# FAS1 (Fatty acid synthase subunit beta), Saccharomyces cerevisiae

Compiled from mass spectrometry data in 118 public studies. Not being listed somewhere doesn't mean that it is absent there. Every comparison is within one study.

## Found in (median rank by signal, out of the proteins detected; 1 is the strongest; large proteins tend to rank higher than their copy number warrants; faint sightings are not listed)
* meiotic cells; no. 38 of 2600 (1 study)
* colonies; no. 51 of 2500 (1 study)
* cultured cells; no. 56 of 2800 (95 studies, middle half 24 to 130)
* yeast bread (Triticum aestivum with Saccharomyces cerevisiae); no. 320 of 1400 (1 study)

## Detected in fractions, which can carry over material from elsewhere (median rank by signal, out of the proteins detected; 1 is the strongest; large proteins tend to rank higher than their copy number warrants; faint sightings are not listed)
* cultured cells, crude membranes; no. 12 of 3500 (1 study)
* cultured cells, ribosomes; no. 10 of 1900 (1 study)
* cultured cells, monosome fraction F1; no. 19 of 1000 (1 study)
* cultured cells, insoluble fraction; no. 43 of 3000 (2 studies, 31 to 55)
* cultured cells, chromatin; no. 60 of 4300 (2 studies, 50 to 69)
* cultured cells, carbonate-washed membranes; no. 64 of 2900 (1 study)
* cultured cells, polysome fraction F2 (disomes); no. 37 of 920 (1 study)
* cultured cells, soluble fraction; no. 58 of 2200 (4 studies, 23 to 120)
* cultured cells, polysome fraction F3; no. 60 of 840 (1 study)
* cultured cells, cytosol; no. 110 of 2600 (1 study)
* cultured cells, ER membranes, Rtn1 immunoisolation; no. 110 of 2300 (1 study)
* cultured cells, polysome fraction F4; no. 66 of 810 (1 study)
* cultured cells, heavy polysome fraction F5; no. 64 of 680 (1 study)
* cultured cells, 78,000 g pellet; no. 140 of 2800 (1 study)
* cultured cells, 1,000 g pellet; no. 190 of 3900 (1 study)
* cultured cells, 24,000 g pellet; no. 180 of 3400 (1 study)
* cultured cells, 12,000 g pellet; no. 190 of 3600 (1 study)
* cultured cells, size-exclusion fraction 6 (high molecular weight); no. 86 of 580 (1 study)
* cultured cells, size-exclusion fraction 5 (high molecular weight); no. 89 of 610 (1 study)
* cultured cells, pellet fraction (high molecular weight complexes); no. 110 of 830 (1 study)
* cultured cells, 3,000 g pellet; no. 250 of 3900 (1 study)
* cultured cells, 6,000 g pellet; no. 270 of 4000 (1 study)
* cultured cells, vacuoles; no. 240 of 1600 (4 studies, 48 to 510)
* cultured cells, nucleus; no. 390 of 3400 (2 studies, 110 to 660)
* cultured cells, vacuolar membrane; no. 500 of 2600 (1 study)
* cultured cells, mitochondria; no. 570 of 2900 (4 studies, 290 to 980)

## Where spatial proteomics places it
* cytosol; yeast cells

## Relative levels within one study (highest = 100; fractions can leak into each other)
* fractions of cultured cells: whole 100, crude membranes 88, carbonate-washed membranes 42, ER membranes, Rtn1 immunoisolation 19
* fractions of cultured cells: 100 kDa filter retentate 100
* fractions of cultured cells: cytosol 100, 78,000 g pellet 57, 1,000 g pellet 42, 3,000 g pellet 33, down to 6,000 g pellet 23

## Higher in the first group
* soluble fraction of Saccharomyces cerevisiae cultures; 37 °C for 30 min then recovery at 25 °C vs 25 °C: 1.6x (n=3)
* Saccharomyces cerevisiae bioethanol strain Ethanol Red grown in anaerobic glucose-limited chemostats; 12 °C vs 30 °C: 4x (n=3)

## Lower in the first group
* BY4741 yeast cells; NatB catalytic subunit (naa20) knockout vs wild type, both in synthetic complete medium at 30 °C: 1.7x (n=4)
* whole cells of Saccharomyces cerevisiae strain BY4741; oleate vs glucose as carbon source: 1.5x (n=4)
* haploid Saccharomyces cerevisiae cells grown in SCD medium; prior heat shock vs no heat shock, 1 h glucose starvation: 1.8x (n=4)
* haploid Saccharomyces cerevisiae cells grown in SCD medium; prior heat shock vs no heat shock, 20 h glucose starvation: 2x (n=4)

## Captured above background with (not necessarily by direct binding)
* anti-GFP pull-downs from rapamycin-treated Saccharomyces cerevisiae cells; eGFP-Atg8 pull-down vs untagged control: 13x (n=4)
* anti-c-Myc pull-downs from Saccharomyces cerevisiae cells treated with cycloheximide; Stm1 pull-down vs GFP control pull-down: 3.9x (n=3)
* anti-c-Myc pull-downs from Saccharomyces cerevisiae cells treated with cycloheximide; Stm1 deltaIDR pull-down vs GFP control pull-down: 3.5x (n=3)

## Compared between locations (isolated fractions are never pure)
* high-speed sedimentation fractions of cross-linked lysate of Saccharomyces cerevisiae cells expressing Myc-tagged Tpk3; pellet vs supernatant fraction, unstressed: 2.4x lower (n=3)
* Saccharomyces cerevisiae cells expressing Elo3 bait grown in SCD complete medium; Elo3-isolated ER membranes vs whole cell lysate: 2x lower (n=3)
* Saccharomyces cerevisiae cells expressing Rtn1 bait grown in SCD complete medium; Rtn1-isolated ER membranes vs whole cell lysate: 2x lower (n=3)

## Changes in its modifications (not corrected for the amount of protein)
* S1354 phosphorylation (P07149): Saccharomyces cerevisiae wild-type cells grown in synthetic dextrose complete medium; nitrogen starvation vs exponential growth, wild type: 1.9x higher (n=6)